# TOPBP1 DNA topoisomerase 2-binding protein 1, Homo sapiens (entries 1 to 180 of 361)

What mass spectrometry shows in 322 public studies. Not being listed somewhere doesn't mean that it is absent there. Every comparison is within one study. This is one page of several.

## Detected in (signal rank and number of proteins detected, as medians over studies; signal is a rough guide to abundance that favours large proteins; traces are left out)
  D283 Med cells | rank 710 of 9600 (1 study)
  KBM-7 cells | rank 1100 of 7500 (1 study)
  T-REx-293 cells | rank 1200 of 8900 (1 study)
  OCI-Ly1 cells | rank 1200 of 7900 (1 study)
  JJN-3 cells | rank 1500 of 8400 (1 study)
  NALM-6 cells | rank 1500 of 8100 (1 study)
  trophectoderm-like cells | rank 1600 of 8600 (1 study)
  HEK293 Flp-In cells | rank 1600 of 8400 (1 study)
  RC-K8 cells | rank 1800 of 7800 (1 study)
  T-ALL cells | rank 1800 of 7500 (1 study)
  1321N1 cells | rank 2300 of 11000 (1 study)
  HL-60 cells | rank 1900 of 5700 (3 studies, 1000 to 3700)
  MIA PaCa-2 cells | rank 2100 of 7000 (3 studies, 2000 to 2700)
  MEL202 R625G-DEG cells | rank 2200 of 7900 (1 study)
  NCI-H929 cells | rank 2300 of 8500 (1 study)
  fibroblasts (Homo sapiens with Human betaherpesvirus 5) | rank 2100 of 6900 (1 study)
  cultured cancer cells | rank 2300 of 8300 (1 study)
  LS180 cells | rank 2700 of 11000 (1 study)
  renal proximal tubular epithelial cells (Homo sapiens with BK polyomavirus) | rank 2300 of 7500 (1 study)
  urothelial cells (Homo sapiens with BK polyomavirus) | rank 2300 of 7500 (1 study)
  COR-L24 cells | rank 2500 of 8500 (1 study)
  foreskin fibroblasts | rank 2600 of 9000 (1 study)
  skeletal muscle | rank 2000 of 5100 (1 study)
  urothelial cells | rank 2400 of 7500 (1 study)
  U1 cells (Homo sapiens with Human immunodeficiency virus 1) | rank 2300 of 6400 (1 study)
  MDA-MB-468 cells | rank 3000 of 11000 (1 study)
  VM-Cub-1 cells | rank 1400 of 2400 (1 study)
  A673 cells | rank 2200 of 5900 (2 studies, 1000 to 3400)
  U-937 cells | rank 2300 of 6400 (3 studies, 1600 to 4000)
  MOLT-4 cells | rank 2200 of 5600 (2 studies, 1500 to 2900)
  renal proximal tubular epithelial cells | rank 2600 of 7500 (1 study)
  SK-MEL-28 cells | rank 3100 of 11000 (1 study)
  A549 cells (Homo sapiens with Influenza A virus) | rank 2800 of 8600 (1 study)
  fibroblasts | rank 2600 of 7200 (2 studies, 1500 to 3600)
  iPSC-derived cardiomyocytes | rank 2800 of 8600 (2 studies, 1400 to 4300)
  Panc 10.05 cells | rank 2300 of 5500 (1 study)
  293T cells | rank 2600 of 7600 (1 study)
  293T cells (Homo sapiens with Severe acute respiratory syndrome coronavirus 2) | rank 2700 of 7600 (1 study)
  Merkel cell carcinoma xenograft tumor (Homo sapiens with Mus musculus) | rank 3200 of 11000 (1 study)
  LM2 cells | rank 2600 of 7400 (1 study)
  HCT116 cells | rank 2700 of 7500 (10 studies, middle half 2500 to 2900)
  HLE-B3 cells | rank 2100 of 4600 (1 study)
  Flp-In T-REx 293 cells | rank 2800 of 8300 (1 study)
  SEM cells | rank 2800 of 8100 (1 study)
  Huh7 cells (Homo sapiens with Severe acute respiratory syndrome coronavirus 2) | rank 2700 of 7600 (1 study)
  HaCaT cells (Homo sapiens with Human alphaherpesvirus 1) | rank 2400 of 5800 (1 study)
  LP-1 cells | rank 2900 of 8100 (1 study)
  TIG-3 cells | rank 2700 of 6700 (1 study)
  iPSC-derived neurons | rank 2800 of 7500 (2 studies, 2500 to 3200)
  embryonic stem cells | rank 2900 of 8000 (4 studies, 2600 to 3900)
  giant cell tumor of bone cells | rank 2800 of 7000 (1 study)
  MAST109 cells | rank 3100 of 8700 (1 study)
  HaCaT cells | rank 2900 of 7100 (2 studies, 2300 to 3500)
  osteosarcoma cells | rank 2900 of 7100 (1 study)
  Ewing sarcoma cells | rank 3000 of 7300 (1 study)
  A549-ACE2 cells | rank 2700 of 6300 (1 study)
  A549-ACE2 cells (Homo sapiens with Severe acute respiratory syndrome coronavirus 2) | rank 2800 of 6300 (1 study)
  RKO cells | rank 2900 of 7100 (4 studies, 2400 to 3400)
  Mast97 cells | rank 3200 of 8700 (1 study)
  cancer cell lines | rank 2900 of 6900 (2 studies, 2700 to 3100)
  22Rv1 cells | rank 2800 of 6200 (2 studies)
  TEX cells | rank 3000 of 6800 (1 study)
  SK-N-BE(2) cells (Homo sapiens with Human alphaherpesvirus 3) | rank 2700 of 5600 (1 study)
  Kasumi-1 cells | rank 2500 of 4500 (2 studies, 1300 to 3700)
  SUM159PT cells | rank 3000 of 6800 (2 studies, 2700 to 3400)
  THP-1 macrophages (Homo sapiens with Vaccinia virus) | rank 3200 of 7200 (1 study)
  SH-SY5Y cells | rank 3500 of 8600 (8 studies, middle half 3200 to 4400)
  THP-1 cells | rank 2900 of 5900 (7 studies, 460 to 3800)
  Huh7 cells | rank 3300 of 7600 (5 studies, 1300 to 4100)
  THP-1 macrophages | rank 3200 of 7100 (1 study)
  HEL92.1.7 cells | rank 2900 of 5800 (1 study)
  PANC-1 cells | rank 3500 of 8400 (3 studies, 3500 to 5000)
  OCI-AML3 cells | rank 2600 of 4500 (2 studies, 1500 to 3700)
  K562 cells | rank 3300 of 7100 (13 studies, middle half 2300 to 4200)
  PLB-985 cells | rank 3000 of 5900 (1 study)
  HFFF-TERT fibroblasts (Homo sapiens with Human betaherpesvirus 5) | rank 3500 of 7800 (1 study)
  SW1463 cells | rank 3700 of 8600 (1 study)
  HK-2 cells (Homo sapiens with Severe acute respiratory syndrome coronavirus 2) | rank 2600 of 4300 (1 study)
  HEK293 cells | rank 3400 of 7100 (28 studies, middle half 2700 to 4000)
  KCNR cells | rank 3700 of 8700 (1 study)
  A2780 cells | rank 3400 of 7300 (1 study)
  ovarian tumor | rank 3800 of 8900 (1 study)
  HAP1 cells | rank 3400 of 7100 (10 studies, middle half 2000 to 3700)
  RS4;11 cells | rank 3100 of 5800 (1 study)
  OCI-AML2 cells | rank 2700 of 4400 (2 studies, 1600 to 3700)
  BT-20 cells | rank 3600 of 8100 (1 study)
  LNCaP AI cells | rank 3300 of 6700 (1 study)
  K029A cells | rank 3300 of 6600 (1 study)
  embryoid bodies | rank 3400 of 7200 (1 study)
  NCI-H1568 cells | rank 3400 of 7200 (1 study)
  HEK293T cells | rank 3300 of 6700 (24 studies, middle half 3000 to 4300)
  ML-2 cells | rank 3100 of 5800 (1 study)
  A375 cells | rank 3700 of 8000 (3 studies, 2500 to 5500)
  OPM-2 cells | rank 3700 of 8100 (1 study)
  cultured breast cell line | rank 3400 of 6900 (1 study)
  WM239A cells | rank 3500 of 7200 (1 study)
  A549 cells | rank 3600 of 7400 (6 studies, 900 to 5400)
  Huh7 cells (Homo sapiens with MERS coronavirus) | rank 3500 of 6900 (1 study)
  NB4 cells | rank 3300 of 6000 (1 study)
  WaGa cells (Homo sapiens with Merkel cell polyomavirus) | rank 2700 of 4200 (1 study)
  PL-21 cells | rank 3200 of 5700 (1 study)
  SU.86.86 cells | rank 3800 of 7900 (1 study)
  Hs 578T cells | rank 3200 of 5500 (1 study)
  induced pluripotent stem cells | rank 3800 of 7800 (9 studies, middle half 3300 to 4300)
  KYSE-270 cells | rank 3900 of 8300 (1 study)
  SK-N-BE(2) cells | rank 3500 of 6600 (2 studies, 2800 to 4100)
  A549 cells (Homo sapiens with Simian adenovirus Y25 with Severe acute respiratory syndrome coronavirus 2) | rank 3400 of 6400 (1 study)
  Ishikawa cells | rank 3600 of 6800 (1 study)
  induced neurons | rank 3800 of 7600 (3 studies, 2600 to 5400)
  KM12 cells | rank 3600 of 6700 (1 study)
  EOL-1 cells | rank 3300 of 5900 (1 study)
  LM3 cells | rank 3200 of 5300 (1 study)
  HEK293T cells (Homo sapiens with Severe acute respiratory syndrome coronavirus 2) | rank 3200 of 5200 (1 study)
  Jurkat cells | rank 3700 of 7000 (10 studies, middle half 2900 to 4000)
  MCF-7 cells | rank 3900 of 7800 (9 studies, middle half 3700 to 4500)
  lymphoma cell lines | rank 4200 of 9100 (1 study)
  cervical squamous cell carcinoma cells | rank 3500 of 6300 (1 study)
  MelJuSo cells | rank 3600 of 6700 (1 study)
  KG-1 cells | rank 3400 of 6000 (1 study)
  HT-1080 cells | rank 4100 of 8500 (2 studies, 3900 to 4300)
  Calu-3 cells (Homo sapiens with Severe acute respiratory syndrome coronavirus 2) | rank 3800 of 7400 (2 studies, 2900 to 4700)
  U2OS cells | rank 4000 of 7800 (6 studies, 1900 to 5600)
  GP2d cells | rank 3600 of 6200 (1 study)
  Mono-Mac-6 cells | rank 3500 of 6000 (1 study)
  Ramos cells | rank 3800 of 6700 (2 studies, 3500 to 4000)
  osteoblasts | rank 3900 of 7100 (1 study)
  OVCAR-8 cells | rank 3800 of 6600 (1 study)
  SET-2 cells | rank 3600 of 5900 (1 study)
  MCF7 and T47D cells | rank 4000 of 7400 (1 study)
  bone marrow mesenchymal stem cells | rank 3900 of 7100 (1 study)
  CD4+ T cells | rank 4100 of 7700 (1 study)
  RPMI-8226 cells | rank 3700 of 6200 (2 studies, 2800 to 4600)
  GAMG cells | rank 3800 of 6600 (1 study)
  MM.1S cells | rank 3900 of 7000 (3 studies, 1700 to 4600)
  mesenchymal stem cells | rank 3900 of 6900 (2 studies, 3200 to 4700)
  ovarian clear cell carcinoma cells | rank 3700 of 6100 (1 study)
  SK-MEL-147 cells | rank 4200 of 8000 (1 study)
  HCCLM3 cells | rank 3600 of 5800 (1 study)
  SW480 cells | rank 4200 of 7900 (5 studies, 3400 to 5600)
  KG-1a cells | rank 3700 of 6000 (1 study)
  SIG-M5 cells | rank 3600 of 5800 (1 study)
  H460 cells | rank 3900 of 6500 (1 study)
  SKM-1 cells | rank 3700 of 6000 (1 study)
  MM6 cells | rank 3700 of 5900 (1 study)
  SNU-C5 cells (Homo sapiens with Escherichia coli) | rank 4600 of 9100 (1 study)
  THP-1 cells (Homo sapiens with Semliki Forest virus) | rank 3400 of 4900 (1 study)
  LS1034 cells | rank 4300 of 7900 (1 study)
  LX-2 cells | rank 4200 of 7300 (2 studies, 4100 to 4200)
  Flp-In 293 cells | rank 4300 of 7700 (1 study)
  Caco-2 cells | rank 4100 of 7100 (2 studies, 3500 to 4800)
  Huh7 cells (Homo sapiens with SARS coronavirus) | rank 3900 of 6500 (1 study)
  HT-29 cells | rank 4400 of 8000 (2 studies, 2700 to 6000)
  UT-7 cells | rank 3800 of 5900 (1 study)
  SNU-C5 cells | rank 4400 of 8000 (1 study)
  MD55A3 cells | rank 4400 of 7700 (1 study)
  MOLM-13 cells | rank 4400 of 7600 (2 studies, 3900 to 4800)
  SaOS-2 cells | rank 4200 of 7000 (1 study)
  CD34+ hematopoietic stem/progenitor cells | rank 4200 of 7000 (1 study)
  NCI-H1975 cells | rank 4500 of 7900 (1 study)
  SW620 cells | rank 4200 of 6800 (3 studies, 3900 to 4700)
  BT-549 cells | rank 4300 of 7000 (1 study)
  KM12L4a cells | rank 3900 of 5600 (1 study)
  neural progenitor cells | rank 4400 of 7500 (2 studies, 3600 to 5300)
  HFFF2 cells (Homo sapiens with Human betaherpesvirus 5) | rank 4200 of 6800 (1 study)
  bone marrow plasma cells | rank 4000 of 5900 (1 study)
  gastric cancer cell lines | rank 4500 of 7500 (1 study)
  OCI-AML5 cells | rank 4000 of 5900 (1 study)
  OV81.2 cells | rank 4400 of 7200 (1 study)
  A431 cells | rank 4700 of 8000 (2 studies, 4300 to 5000)
  OECM-1 cells | rank 4300 of 6700 (1 study)
  T47D cells | rank 4300 of 6900 (1 study)
  MFM223 and MDA-MB-231 cells | rank 4400 of 6900 (1 study)
  prostate cancer cells | rank 5200 of 9600 (1 study)
  OVCAR-3 cells | rank 4900 of 8700 (2 studies, 3800 to 6000)
  QBI-293 cells | rank 4400 of 7000 (1 study)
  LPS141 cells | rank 4800 of 8200 (1 study)
  A-498 cells | rank 4600 of 7400 (1 study)
  Calu-3 cells | rank 4600 of 7400 (1 study)
  NCI-H660 cells | rank 5200 of 9500 (1 study)
  BLM cells | rank 4700 of 7700 (1 study)